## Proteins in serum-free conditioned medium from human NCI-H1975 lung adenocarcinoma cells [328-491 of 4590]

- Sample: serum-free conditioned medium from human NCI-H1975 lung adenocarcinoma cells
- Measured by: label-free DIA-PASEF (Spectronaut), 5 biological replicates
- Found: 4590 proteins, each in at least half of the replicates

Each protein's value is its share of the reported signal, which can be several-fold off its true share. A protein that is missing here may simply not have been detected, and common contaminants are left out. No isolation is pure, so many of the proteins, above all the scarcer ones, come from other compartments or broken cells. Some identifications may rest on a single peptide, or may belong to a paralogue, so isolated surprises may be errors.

| rank | gene | name | abundance (%) | annotated in |
| --- | --- | --- | --- | --- |
| 328 | CTSV | Cathepsin L2 | 0.054 | lysosome |
| 329 | PRSS22 | Brain-specific serine protease 4 | 0.054 | secreted |
| 330 | HSP90B1 | Endoplasmin | 0.054 | endoplasmic reticulum and sarcoplasmic reticulum lumen |
| 331 | RPS8 | Small ribosomal subunit protein eS8 | 0.054 | cytoplasm and membrane |
| 332 | PSMB6 | Proteasome subunit beta type-6 | 0.053 | cytoplasm and nucleus |
| 333 | SLC3A2 | Amino acid transporter heavy chain SLC3A2 | 0.053 | apical cell membrane and cell membrane |
| 334 | SEMA4B | Semaphorin-4B | 0.053 | membrane |
| 335 | ARPC3 | Actin-related protein 2/3 complex subunit 3 | 0.053 | cytoplasm and cytoskeleton |
| 336 | HNRNPK | Heterogeneous nuclear ribonucleoprotein K | 0.052 | cytoplasm and nucleus |
| 337 | TWSG1 | Twisted gastrulation protein homolog 1 | 0.052 | secreted |
| 338 | BMP1 | Bone morphogenetic protein 1 | 0.052 | Golgi and secreted |
| 339 | ARPC2 | Actin-related protein 2/3 complex subunit 2 | 0.052 | cytoplasm and cytoskeleton |
| 340 | LFNG | Beta-1,3-N-acetylglucosaminyltransferase lunatic fringe | 0.052 | Golgi |
| 341 | CBR1 | Carbonyl reductase [NADPH] 1 | 0.052 | cytoplasm |
| 342 | PAM | Peptidyl-glycine alpha-amidating monooxygenase | 0.052 | cytoplasmic vesicle and secretory vesicle membrane |
| 343 | RPL29 | Large ribosomal subunit protein eL29 | 0.052 | cytoplasm |
| 344 | TARS1 | Threonine--tRNA ligase 1, cytoplasmic | 0.051 | cytoplasm |
| 345 | LMNB2 | Lamin-B2 | 0.051 | nucleus |
| 346 | GBA1 | Lysosomal acid glucosylceramidase | 0.051 | lysosome |
| 347 | LDLR | Low-density lipoprotein receptor | 0.051 | cell membrane and membrane |
| 348 | SMS | Spermine synthase | 0.051 |  |
| 349 | PARVA | Alpha-parvin | 0.051 | cell junction and focal adhesion |
| 350 | KHSRP | Far upstream element-binding protein 2 | 0.051 | nucleus and cytoplasm |
| 351 | CDK18 | Cyclin-dependent kinase 18 | 0.051 |  |
| 352 | DBI | Acyl-CoA-binding protein | 0.051 | endoplasmic reticulum and Golgi |
| 353 | PSMB3 | Proteasome subunit beta type-3 | 0.05 | cytoplasm and nucleus |
| 354 | PCDH1 | Protocadherin-1 | 0.05 | cell junction and cell membrane |
| 355 | CCT2 | T-complex protein 1 subunit beta | 0.049 | cytoplasm |
| 356 | GGCT | Gamma-glutamylcyclotransferase | 0.049 |  |
| 357 | PSMA3 | Proteasome subunit alpha type-3 | 0.049 | cytoplasm and nucleus |
| 358 | RPL34 | Large ribosomal subunit protein eL34 | 0.049 | cytoplasm and cytosol |
| 359 | RNPEP | Aminopeptidase B | 0.049 | secreted |
| 360 | ERH | Enhancer of rudimentary homolog | 0.049 | nucleus |
| 361 | RBMX | RNA-binding motif protein, X chromosome | 0.049 | nucleus |
| 362 | GNPDA1 | Glucosamine-6-phosphate deaminase 1 | 0.049 | cytoplasm |
| 363 | PTGES3 | Prostaglandin E synthase 3 | 0.048 | cytoplasm |
| 364 | RPL6 | Large ribosomal subunit protein eL6 | 0.048 | cytoplasm and cytosol |
| 365 | RCN1 | Reticulocalbin-1 | 0.048 | endoplasmic reticulum |
| 366 | IFI30 | Gamma-interferon-inducible lysosomal thiol reductase | 0.048 | secreted and lysosome |
| 367 | MYL6 | Myosin light polypeptide 6 | 0.047 |  |
| 368 | H1-4 | Histone H1.4 | 0.047 | nucleus and chromosome |
| 369 | TCP1 | T-complex protein 1 subunit alpha | 0.047 | cytoplasm and cytosol |
| 370 | ADAM10 | Disintegrin and metalloproteinase domain-containing protein 10 | 0.047 | cell membrane and Golgi |
| 371 | RAB7A | Ras-related protein Rab-7a | 0.047 | cytoplasmic vesicle and phagosome membrane |
| 372 | EIF2S1 | Eukaryotic translation initiation factor 2 subunit 1 | 0.047 | cytoplasm and stress granule |
| 373 | GLO1 | Lactoylglutathione lyase | 0.046 |  |
| 374 | CCN5 | CCN family member 5 | 0.046 | secreted |
| 375 | CAP1 | Adenylyl cyclase-associated protein 1 | 0.046 | cell membrane |
| 376 | LRG1 | Leucine-rich alpha-2-glycoprotein | 0.046 | secreted |
| 377 | DDB1 | DNA damage-binding protein 1 | 0.046 | cytoplasm and nucleus |
| 378 | GBP1 | Guanylate-binding protein 1 | 0.046 | cytoplasmic vesicle membrane and Golgi |
| 379 | ANGPTL4 | Angiopoietin-related protein 4 | 0.046 | secreted and extracellular space |
| 380 | ANXA3 | Annexin A3 | 0.045 |  |
| 381 | PAICS | Bifunctional phosphoribosylaminoimidazole carboxylase/phosphoribosylaminoimidazole succinocarboxamide synthetase | 0.045 |  |
| 382 | PGM1 | Phosphoglucomutase-1 | 0.045 | cytoplasm |
| 383 | SHMT2 | Serine hydroxymethyltransferase, mitochondrial | 0.045 | mitochondrion and cytoplasm |
| 384 | GARS1 | Glycine--tRNA ligase | 0.044 | cytoplasm and cell projection |
| 385 | XRCC6 | X-ray repair cross-complementing protein 6 | 0.044 | nucleus and chromosome |
| 386 | PLEC | Plectin | 0.044 | cytoplasm and cytoskeleton |
| 387 | LIMA1 | LIM domain and actin-binding protein 1 | 0.043 | cytoplasm and cell junction |
| 388 | CPPED1 | Serine/threonine-protein phosphatase CPPED1 | 0.043 | cytoplasm |
| 389 | SERBP1 | SERPINE1 mRNA-binding protein 1 | 0.043 | cytoplasm and nucleus |
| 390 | RAB5A | Ras-related protein Rab-5A | 0.043 | cell membrane and early endosome membrane |
| 391 | LMNB1 | Lamin-B1 | 0.043 | nucleus |
| 392 | UBE2K | Ubiquitin-conjugating enzyme E2 K | 0.043 | cytoplasm |
| 393 | SF3B2 | Splicing factor 3B subunit 2 | 0.043 | nucleus |
| 394 | CTC1 | CST complex subunit CTC1 | 0.043 | nucleus and chromosome |
| 395 | CNN2 | Calponin-2 | 0.043 |  |
| 396 | OLA1 | Obg-like ATPase 1 | 0.043 | cytoplasm and nucleus |
| 397 | PRMT1 | Protein arginine N-methyltransferase 1 | 0.043 | nucleus and nucleoplasm |
| 398 | CLTC | Clathrin heavy chain 1 | 0.043 | cytoplasmic vesicle membrane and membrane |
| 399 | PSME1 | Proteasome activator complex subunit 1 | 0.042 |  |
| 400 | ARF3/ARF1 | ADP-ribosylation factor 3 | 0.042 | Golgi and cytoplasm |
| 401 | VAT1 | Synaptic vesicle membrane protein VAT-1 homolog | 0.042 | cytoplasm and mitochondrion |
| 402 | GSS | Glutathione synthetase | 0.042 |  |
| 403 | VPS29 | Vacuolar protein sorting-associated protein 29 | 0.042 | cytoplasm and membrane |
| 404 | PITPNB | Phosphatidylinositol transfer protein beta isoform | 0.042 | Golgi and endoplasmic reticulum |
| 405 | CLTA | Clathrin light chain A | 0.042 | cytoplasmic vesicle membrane and membrane |
| 406 | MVP | Major vault protein | 0.042 | cytoplasm and nucleus |
| 407 | PCBP3 | Poly(rC)-binding protein 3 | 0.042 | cytoplasm |
| 408 | CANT1 | Soluble calcium-activated nucleotidase 1 | 0.042 | endoplasmic reticulum and Golgi |
| 409 | TFPI | Tissue factor pathway inhibitor | 0.042 | secreted and microsome membrane |
| 410 | PPP2R1A | Serine/threonine-protein phosphatase 2A 65 kDa regulatory subunit A alpha isoform | 0.042 | cytoplasm and nucleus |
| 411 | NUDC | Nuclear migration protein nudC | 0.042 | cytoplasm and cytoskeleton |
| 412 | ASL | Argininosuccinate lyase | 0.041 |  |
| 413 | RPL22 | Large ribosomal subunit protein eL22 | 0.041 | cytoplasm |
| 414 | GNAI2 | Guanine nucleotide-binding protein G(i) subunit alpha-2 | 0.041 | cytoplasm and cytoskeleton |
| 415 | NAGLU | Alpha-N-acetylglucosaminidase | 0.041 | lysosome |
| 416 | ATP6AP2 | Renin receptor | 0.041 | endoplasmic reticulum and lysosome |
| 417 | LTA4H | Leukotriene A-4 hydrolase | 0.041 | cytoplasm |
| 418 | LSR | Lipolysis-stimulated lipoprotein receptor | 0.041 | cell membrane and cell junction |
| 419 | EXT1 | Exostosin-1 | 0.041 | Golgi and endoplasmic reticulum |
| 420 | GM2A | Ganglioside GM2 activator | 0.04 | lysosome |
| 421 | PTPRF | Receptor-type tyrosine-protein phosphatase F | 0.04 | membrane |
| 422 | KARS1 | Lysine--tRNA ligase | 0.04 | cytoplasm and cytosol |
| 423 | PDLIM1 | PDZ and LIM domain protein 1 | 0.04 | cytoplasm and cytoskeleton |
| 424 | RPS14 | Small ribosomal subunit protein uS11 | 0.04 | cytoplasm and nucleus |
| 425 | ACP1 | Low molecular weight phosphotyrosine protein phosphatase | 0.04 | cytoplasm |
| 426 | COL18A1 | Collagen alpha-1(XVIII) chain | 0.04 | secreted and extracellular space |
| 427 | IL1RAP | Interleukin-1 receptor accessory protein | 0.04 | cell membrane and secreted |
| 428 | EIF3G | Eukaryotic translation initiation factor 3 subunit G | 0.04 | cytoplasm and nucleus |
| 429 | UFM1 | Ubiquitin-fold modifier 1 | 0.04 | nucleus and cytoplasm |
| 430 | TMA7 | Translation machinery-associated protein 7 | 0.04 |  |
| 431 | TNFRSF21 | Tumor necrosis factor receptor superfamily member 21 | 0.04 | cell membrane |
| 432 | NHERF1 | Na(+)/H(+) exchange regulatory cofactor NHE-RF1 | 0.04 | cytoplasm and apical cell membrane |
| 433 | PPT1 | Palmitoyl-protein thioesterase 1 | 0.04 | lysosome and secreted |
| 434 | PSAT1 | Phosphoserine aminotransferase | 0.039 |  |
| 435 | NUCB2 | Nucleobindin-2 | 0.039 | Golgi and membrane |
| 436 | PLS3 | Plastin-3 | 0.039 | cytoplasm |
| 437 | SYNCRIP | Heterogeneous nuclear ribonucleoprotein Q | 0.039 | cytoplasm and microsome |
| 438 | ADH5 | Alcohol dehydrogenase class-3 | 0.039 | cytoplasm |
| 439 | UPP1 | Uridine phosphorylase 1 | 0.039 |  |
| 440 | CPA4 | Carboxypeptidase A4 | 0.039 | secreted |
| 441 | RILPL1 | RILP-like protein 1 | 0.039 | cytoplasm and cytosol |
| 442 | EEF1A2 | Elongation factor 1-alpha 2 | 0.038 | endoplasmic reticulum |
| 443 | ARPC1B | Actin-related protein 2/3 complex subunit 1B | 0.038 | cytoplasm and cytoskeleton |
| 444 | RHOA | Transforming protein RhoA | 0.038 | cell membrane and cytoplasm |
| 445 | FAH | Fumarylacetoacetase | 0.038 |  |
| 446 | NUTF2 | Nuclear transport factor 2 | 0.038 | cytoplasm and cytosol |
| 447 | STC2 | Stanniocalcin-2 | 0.038 | secreted |
| 448 | BOLA2 | BolA-like protein 2 | 0.038 | cytoplasm and nucleus |
| 449 | H1-5 | Histone H1.5 | 0.038 | nucleus and chromosome |
| 450 | HPRT1 | Hypoxanthine-guanine phosphoribosyltransferase | 0.037 | cytoplasm |
| 451 | EDIL3 | EGF-like repeat and discoidin I-like domain-containing protein 3 | 0.037 | secreted |
| 452 | PSMC1 | 26S proteasome regulatory subunit 4 | 0.037 | cytoplasm and nucleus |
| 453 | MTDH | Protein LYRIC | 0.037 | endoplasmic reticulum and nucleus |
| 454 | RPL7 | Large ribosomal subunit protein uL30 | 0.037 | cytoplasm |
| 455 | TPT1 | Translationally-controlled tumor protein | 0.037 | cytoplasm |
| 456 | SDCBP | Syntenin-1 | 0.037 | cell junction and focal adhesion |
| 457 | TPP1 | Tripeptidyl-peptidase 1 | 0.037 | lysosome and melanosome |
| 458 | KPNB1 | Importin subunit beta-1 | 0.037 | cytoplasm and nucleus |
| 459 | HLA-C | HLA class I histocompatibility antigen, C alpha chain | 0.036 | cell membrane and endoplasmic reticulum |
| 460 | DNPEP | Aspartyl aminopeptidase | 0.036 | cytoplasm |
| 461 | MAPRE1 | Microtubule-associated protein RP/EB family member 1 | 0.036 | cytoplasm and cytoskeleton |
| 462 | PTPRK | Receptor-type tyrosine-protein phosphatase kappa | 0.036 | cell junction and adherens junction |
| 463 | UBE2V1 | Ubiquitin-conjugating enzyme E2 variant 1 | 0.036 | nucleus |
| 464 | CFL2 | Cofilin-2 | 0.036 | nucleus and cytoplasm |
| 465 | PPCS | Phosphopantothenate--cysteine ligase | 0.036 |  |
| 466 | EIF5 | Eukaryotic translation initiation factor 5 | 0.036 | cytoplasm |
| 467 | AK2 | Adenylate kinase 2, mitochondrial | 0.036 | mitochondrion |
| 468 | DDX39B | Spliceosome RNA helicase DDX39B | 0.036 | nucleus and cytoplasm |
| 469 | RPS16 | Small ribosomal subunit protein uS9 | 0.036 | cytoplasm and nucleus |
| 470 | EIF3B | Eukaryotic translation initiation factor 3 subunit B | 0.036 | cytoplasm and stress granule |
| 471 | ECM1 | Extracellular matrix protein 1 | 0.036 | secreted and extracellular space |
| 472 | PPA1 | Inorganic pyrophosphatase | 0.036 | cytoplasm |
| 473 | PLIN3 | Perilipin-3 | 0.036 | lipid droplet and endosome membrane |
| 474 | HDGF | Hepatoma-derived growth factor | 0.036 | nucleus and cytoplasm |
| 475 | PDIA6 | Protein disulfide-isomerase A6 | 0.035 | endoplasmic reticulum and cell membrane |
| 476 | CTSH | Pro-cathepsin H | 0.035 | lysosome |
| 477 | ATP1A1 | Sodium/potassium-transporting ATPase subunit alpha-1 | 0.035 | cell membrane and basolateral cell membrane |
| 478 | ADAM9 | Disintegrin and metalloproteinase domain-containing protein 9 | 0.035 | cell membrane and secreted |
| 479 | RPLP0 | Large ribosomal subunit protein uL10 | 0.035 | nucleus and cytoplasm |
| 480 | PACSIN2 | Protein kinase C and casein kinase substrate in neurons protein 2 | 0.035 | cytoplasm and cytoskeleton |
| 481 | RPL35A | Large ribosomal subunit protein eL33 | 0.035 | cytoplasm |
| 482 | CHMP1A | Charged multivesicular body protein 1a | 0.035 | cytoplasm and endosome membrane |
| 483 | BLVRA | Biliverdin reductase A | 0.035 | cytoplasm and cytosol |
| 484 | ACTR2 | Actin-related protein 2 | 0.035 | cytoplasm and cytoskeleton |
| 485 | RPS9 | Small ribosomal subunit protein uS4 | 0.035 | cytoplasm and nucleus |
| 486 | JPT2 | Jupiter microtubule associated homolog 2 | 0.035 | cytoplasm and nucleus |
| 487 | SEPTIN9 | Septin-9 | 0.035 | cytoplasm and cytoskeleton |
| 488 | RPS15A | Small ribosomal subunit protein uS8 | 0.034 | cytoplasm and nucleus |
| 489 | RAP2B | Ras-related protein Rap-2b | 0.034 | recycling endosome membrane |
| 490 | PDAP1 | 28 kDa heat- and acid-stable phosphoprotein | 0.034 |  |
| 491 | VASN | Vasorin | 0.034 | membrane and secreted |